## Vars2 Valine--tRNA ligase, mitochondrial in Mus musculus [Q3U2A8]

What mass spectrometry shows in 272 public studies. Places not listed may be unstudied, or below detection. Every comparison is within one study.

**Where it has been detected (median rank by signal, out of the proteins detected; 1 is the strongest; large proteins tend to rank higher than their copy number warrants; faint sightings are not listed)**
  MIN6 cells | rank 100 of 8300 (1 study)
  primary neurons | rank 1200 of 9200 (1 study)
  cardiomyocytes | rank 1100 of 5800 (2 studies, 1100 to 1200)
  KP-1 cells | rank 970 of 3600 (1 study)
  heart left ventricle | rank 1200 of 5000 (3 studies, 1000 to 2100)
  KPK cells | rank 1100 of 3700 (1 study)
  colon epithelium (Mus musculus with Citrobacter rodentium) | rank 1500 of 6300 (1 study)
  subcutaneous adipose tissue | rank 1900 of 8700 (1 study)
  visceral adipose tissue | rank 2000 of 8700 (1 study)
  activated B cells | rank 1900 of 7800 (2 studies, 390 to 3400)
  brown adipose tissue | rank 1600 of 4700 (8 studies, middle half 850 to 2300)
  spermatogonia | rank 2000 of 5900 (2 studies, 1900 to 2200)
  activated CD4+ T cells | rank 1800 of 4600 (2 studies, 1600 to 2000)
  neuroblastoma tumor | rank 2500 of 8200 (2 studies, 1100 to 3800)
  kidney tubules | rank 2100 of 6100 (2 studies, 2000 to 2200)
  hepatocytes | rank 2300 of 6600 (3 studies, 2000 to 2600)
  spinal cord stem cell cultures | rank 2000 of 4900 (1 study)
  dorsal root ganglion | rank 2600 of 7900 (3 studies, 1100 to 2900)
  right atrium | rank 2200 of 5500 (2 studies, 2000 to 2300)
  left atrium | rank 2100 of 5300 (2 studies, 2000 to 2300)
  right ventricle | rank 2100 of 4900 (3 studies, 1900 to 2400)
  spermatocytes | rank 2500 of 7000 (1 study)
  gastric epithelial cells | rank 2000 of 4400 (1 study)
  heart infarct border zone | rank 1600 of 2900 (1 study)
  colon epithelial cells | rank 2500 of 6800 (3 studies, 1900 to 2500)
  heart | rank 2100 of 4800 (18 studies, middle half 1600 to 2600)
  hypothalamus | rank 2500 of 6600 (2 studies, 930 to 4100)
  LLC cells | rank 2300 of 5500 (1 study)
  proximal colon | rank 2400 of 5900 (1 study)
  hepatoma cells | rank 3000 of 8600 (1 study)
  left ventricle | rank 2200 of 4800 (5 studies, 1600 to 2300)
  mini-oocytes | rank 2500 of 6000 (1 study)
  retina | rank 2900 of 7300 (1 study)
  cortical neurons | rank 3000 of 7300 (2 studies, 1700 to 4200)
  distal colon | rank 2700 of 6000 (1 study)
  adipose tissue | rank 2800 of 6500 (1 study)
  Hepa 1-6 cells | rank 3100 of 7800 (1 study)
  T cells | rank 2800 of 6100 (3 studies, 2600 to 5100)
  GT1-7 cells | rank 2300 of 4200 (1 study)
  colon | rank 3400 of 8800 (3 studies, 680 to 5800)
  cancer-associated fibroblasts | rank 2700 of 5500 (1 study)
  dentate gyrus | rank 2600 of 4700 (1 study)
  round spermatids | rank 3100 of 7000 (1 study)
  fibroblasts | rank 3000 of 6400 (2 studies, 2900 to 3100)
  intestinal epithelial cells | rank 3200 of 7300 (1 study)
  Ba/F3 cells | rank 2700 of 4900 (1 study)
  B cells | rank 3100 of 6800 (2 studies)
  primary myoblasts | rank 2900 of 6000 (1 study)
  NIH-3T3 cells | rank 3000 of 6200 (2 studies, 1500 to 4500)
  naive CD4+ T cells | rank 2500 of 4200 (2 studies, 2300 to 2600)
  pancreas | rank 3400 of 7900 (1 study)
  ileum | rank 3000 of 6100 (1 study)
  MH22a cells | rank 3100 of 6300 (1 study)
  oocytes | rank 2700 of 4700 (2 studies, 2500 to 2800)
  liver | rank 2900 of 5700 (44 studies, middle half 2300 to 3600)
  immortalized macrophages | rank 2800 of 4900 (1 study)
  cerebral cortex | rank 3200 of 6700 (6 studies, 1900 to 4200)
  immortalized bone marrow-derived macrophages | rank 3200 of 6300 (1 study)
  naive CD8+ T cells | rank 2600 of 4300 (1 study)
  induced regulatory T cells | rank 2500 of 3800 (1 study)
  brain | rank 3300 of 6700 (16 studies, middle half 2700 to 4100)
  spleen B cells | rank 3100 of 5900 (2 studies, 2600 to 3500)
  cultured hippocampal neurons | rank 2700 of 4400 (1 study)
  hippocampus | rank 3000 of 5300 (11 studies, middle half 2700 to 3600)
  forebrain | rank 3500 of 7600 (1 study)
  reprogrammed hepatocytes | rank 2500 of 3800 (1 study)
  intestinal organoids | rank 3000 of 5300 (2 studies, 2300 to 3800)
  marginal zone B cells | rank 2900 of 4900 (1 study)
  splenic marginal zone B cells | rank 2900 of 4900 (1 study)
  large intestine | rank 3700 of 7300 (1 study)
  prefrontal cortex | rank 3400 of 6300 (2 studies, 2600 to 4200)
  iKras PDAC cells | rank 3100 of 5100 (1 study)
  E0771 cells | rank 3300 of 6000 (1 study)
  full-grown oocytes | rank 2800 of 4200 (1 study)
  bone marrow-derived macrophages | rank 3800 of 7800 (1 study)
  B16-F10 cells | rank 3700 of 7400 (1 study)
  small intestine | rank 3600 of 6900 (1 study)
  MEF cells | rank 3100 of 5100 (1 study)
  ovary | rank 3900 of 7900 (1 study)
  kidney | rank 3600 of 6600 (11 studies, middle half 3100 to 3800)
  striatum | rank 3600 of 6700 (4 studies, 3300 to 4800)
  pancreatic cancer cells | rank 3700 of 7100 (1 study)
  nucleus accumbens | rank 3300 of 5400 (1 study)
  J774A.1 cells | rank 3400 of 5900 (1 study)
  ML-1 cells | rank 3700 of 7000 (1 study)
  hippocampal neurons | rank 4000 of 8000 (1 study)
  hematopoietic progenitor cells | rank 3600 of 6600 (1 study)
  RAW264.7 cells | rank 3500 of 6200 (1 study)
  CD4+ T cells | rank 3800 of 7200 (4 studies, 2600 to 5300)
  CD8+ T cells | rank 3700 of 6800 (6 studies, 3300 to 4000)
  thalamus | rank 4300 of 8800 (1 study)
  LM3 cells | rank 3500 of 5800 (1 study)
  lymph node T cells | rank 3800 of 7000 (1 study)
  peritoneal mast cells | rank 3200 of 4700 (1 study)
  gonadal adipose tissue | rank 3700 of 6400 (1 study)
  astrocytes | rank 3900 of 6800 (2 studies, 3700 to 4000)
  embryonic stem cells | rank 3900 of 6800 (9 studies, middle half 2700 to 4100)
  midbrain | rank 3300 of 5100 (1 study)
  cerebellum | rank 3700 of 6200 (4 studies, 2000 to 4900)
  small intestine epithelium | rank 3300 of 4900 (1 study)
  spinal cord macrophages | rank 4300 of 8400 (1 study)
  thoracic aorta | rank 4200 of 7900 (1 study)
  soleus muscle | rank 3400 of 5100 (2 studies, 3300 to 3500)
  diaphragm | rank 3800 of 6100 (1 study)
  intestine | rank 3800 of 6200 (2 studies, 2600 to 5100)
  BV-2 cells | rank 4100 of 7100 (2 studies, 3900 to 4200)
  subcutaneous white adipose tissue | rank 4100 of 7100 (2 studies, 3400 to 4800)
  lung fibroblasts | rank 4100 of 7100 (1 study)
  tenocytes | rank 3800 of 6200 (1 study)
  CGR8 cells | rank 3800 of 6000 (1 study)
  stomach | rank 4200 of 7400 (2 studies, 3100 to 5300)
  IMG microglial cells | rank 4400 of 7700 (2 studies, 4200 to 4600)
  cardiac outflow tract | rank 3900 of 6200 (1 study)
  glomerulus | rank 4200 of 7200 (2 studies, 3800 to 4700)
  blood progenitor cells | rank 4500 of 8300 (1 study)
  spleen | rank 4600 of 8200 (6 studies, 3100 to 6300)
  splenic red pulp macrophages | rank 4100 of 6400 (1 study)
  brain endothelial cells | rank 4300 of 7200 (1 study)
  lung adenocarcinoma cells | rank 3800 of 5500 (1 study)
  BMA3.1A7 cells | rank 3900 of 5500 (1 study)
  podocytes | rank 4500 of 7400 (1 study)
  thymus | rank 4600 of 7800 (3 studies, 2500 to 5400)
  lung | rank 4800 of 8300 (2 studies, 4200 to 5400)
  Th2 cells | rank 4400 of 7200 (2 studies, 4400 to 4500)
  microglia | rank 4900 of 8500 (2 studies, 3600 to 6100)
  Th17 cells | rank 4200 of 6000 (1 study)
  embryonic fibroblasts | rank 4700 of 7300 (8 studies, middle half 4100 to 4700)
  glomeruli | rank 5400 of 9700 (1 study)
  Neuro-2a cells | rank 4700 of 7200 (2 studies, 4600 to 4800)
  C2C12 cells | rank 4800 of 7200 (1 study)

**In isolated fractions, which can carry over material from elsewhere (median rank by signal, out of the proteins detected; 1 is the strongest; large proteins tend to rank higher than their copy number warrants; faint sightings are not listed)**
  brown adipose tissue, mitochondria | rank 330 of 4300 (1 study)
  heart, mitochondria | rank 660 of 3000 (1 study)
  heart left ventricle, soluble fraction | rank 1300 of 5500 (1 study)
  hippocampus, synaptosomes | rank 1600 of 8100 (1 study)
  bone marrow, membranes | rank 1700 of 8900 (1 study)
  cerebral cortex, synaptosomes | rank 1700 of 8100 (1 study)
  cerebral cortex, synaptoneurosomes | rank 2000 of 8600 (1 study)

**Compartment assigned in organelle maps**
  mitochondrion | cortical neurons, liver, E14TG2a cells

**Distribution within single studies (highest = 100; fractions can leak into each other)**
  kidney 100, thymus 17, spleen 14, lung 7
  BV-2 cells 100, microglia 34, cultured microglia 21
  dorsal spinal cord 100, dorsal root ganglion 11, paw skin 3, sciatic nerve 2
  fractions of 4T1 cells: motile vesicles 100, blebbisomes 74, 2800 g pellet 64, large extracellular vesicles 18, down to small extracellular vesicles 2

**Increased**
  day 3 vs day 0 of reprogramming, wild-type, in mouse embryonic fibroblasts and early iPSC colonies during reprogramming with Yamanaka factors: 3.3x (n=3)
  day 3 vs day 0 of reprogramming, CYLD-deficient, in mouse embryonic fibroblasts and early iPSC colonies during reprogramming with Yamanaka factors: 2.1x (n=3)
  Mterf4 knockout vs control, in Percoll-purified mitochondria from hearts of mice: 1.7x (n=4)
  LPS (24 h) vs untreated, in MARCKS knockout cells, in immortalized mouse macrophages with CRISPR MARCKS knockout: 1.5x (n=3)
  4 weeks vs 1 week of age, in kidney of C57BL/6J mice: 1.6x (n=10)
  DEN-induced tumor vs saline-treated liver, in mitochondria isolated from liver of adult C3H/HeJ mice: 1.7x (n=8)
  liver-specific Lonp1 knockout vs wild type, in liver of mice: 1.7x (n=3)
  4F mini-oocytes (day 21) vs in vivo fully grown oocytes, in oocyte-like cells (mini-oocytes) induced in culture from mouse embryonic stem cells vs fully grown oocytes collected from ovaries of mice: 2x (n=3)
  8F mini-oocytes (day 21) vs in vivo fully grown oocytes, in oocyte-like cells (mini-oocytes) induced in culture from mouse embryonic stem cells vs fully grown oocytes collected from ovaries of mice: 2x (n=3)
  cold (5 °C) vs thermoneutral (30 °C), 3 weeks, in subcutaneous white adipose tissue of male C57BL/6J mice: 2.4x (n=5)
  Mov10l1 conditional knockout vs littermate control, in testes of adult mice: 2.7x (n=5)

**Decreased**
  LPS + IL-4 stimulation vs naive, in primary B cells from mouse lymph nodes, activated in culture: 2.8x (n=3)
  activated vs naive, in primary B cells from mouse lymph nodes: 3.7x (n=3)
  LPS and IL-4 (24 h) vs naive, in CD19+ B cells sorted from lymph nodes of adult C57BL/6 mice: 2x (n=3)
  anti-CD40 (40 h) vs naive, in B cells purified from lymph nodes of adult C57BL/6 mice: 2x (n=3)
  anti-CD40 + IL-4 (40 h) vs naive, in B cells purified from lymph nodes of adult C57BL/6 mice: 2.3x (n=3)
  anti-IgM (40 h) vs naive, in B cells purified from lymph nodes of adult C57BL/6 mice: 2.1x (n=3)
  anti-IgM + anti-CD40 (40 h) vs naive, in B cells purified from lymph nodes of adult C57BL/6 mice: 2.5x (n=3); this study has 2 more such comparisons
  Compound 27 Elovl1 inhibitor (5 days) vs vehicle, in cytoplasmic fraction of bone marrow cells from INR leukemic mice co-cultured with bone marrow endothelial cells: 1.7x (n=3)
  CD3/CD28 stimulation for 48 h vs not stimulated, Foxk1 knockout, in CD8+ T cells from wild-type mice: 2.4x (n=4)
  Usp30 knockout vs wild type, IL-2 maintained, in in vitro activated cytotoxic T lymphocytes from mouse, maintained in IL-2: 5.2x (n=4)
  Usp30 knockout vs wild type, both restimulated with anti-CD3 for 4.5 h, in in vitro activated cytotoxic T lymphocytes from mouse, maintained in IL-2: 7.5x (n=4)
  Usp30 knockout vs wild type, both restimulated with anti-CD3 for 4.5 h plus cycloheximide, in in vitro activated cytotoxic T lymphocytes from mouse, maintained in IL-2: 17x (n=4)
  72 h vs 0 h, in mouse embryonic stem cell-derived gastruloids: 1.6x (n=3)
  Tfam knockout vs control, in Percoll-purified mitochondria from hearts of mice: 3x (n=2)
  LPS (24 h) vs untreated, in wild type cells, in immortalized adult-derived mouse microglial (IMG) cells: 1.5x (n=3)
  LPS (24 h) vs untreated, in Kdm5b knockout cells, in immortalized adult-derived mouse microglial (IMG) cells: 1.5x (n=3)
  IL-4 and IL-33 vs untreated, in cultured primary mouse mast cells: 1.9x (n=4)
  IgE, IL-4 and IL-33 vs untreated, in cultured primary mouse mast cells: 2.2x (n=4)
  round spermatids vs late diplotene spermatocytes, in sorted male germ cells from mouse testis: 1.6x (n=3)

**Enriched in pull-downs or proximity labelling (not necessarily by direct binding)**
  BIN1 isoform 1-TurboID vs cytosolic TurboID proximity labeling, in streptavidin pull-downs of TurboID-biotinylated proteins from mouse N2a neuroblastoma cells stably expressing TurboID, labelled with 50 µM biotin for 30 min: 3.3x (n=3)
  wild-type Cplx4 peptide pull-down vs SNARE-binding-deficient mutant Cplx4 peptide pull-down, in Cplx4 peptide affinity purifications from detergent extracts of adult mouse retina: 5.7x (n=6, technical repeats)
  Anxa1-Cre APEX2 pull-down vs Cre-negative control, Lrrk2 G2019S vehicle, in streptavidin pull-downs of APEX2-biotinylated proteins from the striatum of adult mice with Anxa1-Cre-targeted dopamine axons: quantified only in G2019S vehicle (n=3)

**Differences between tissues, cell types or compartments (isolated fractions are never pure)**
  MoVes vs small EVs, in extracellular vesicles from mouse 4T1 breast cancer cells: 65x higher (n=3)
  MoVes vs large EVs, in extracellular vesicles from mouse 4T1 breast cancer cells: 4.7x higher (n=3)
  dorsal spinal cord vs dorsal root ganglia, in Mus musculus: 8.7x higher (n=6)
  kidney vs liver, ZT4, in Mus musculus nuclear extract: 1.7x lower (n=3)
  lung vs kidney, in Mus musculus: 18x lower (n=3)
  lung vs liver, ZT10, in Mus musculus nuclear extract: 2.6x lower (n=3)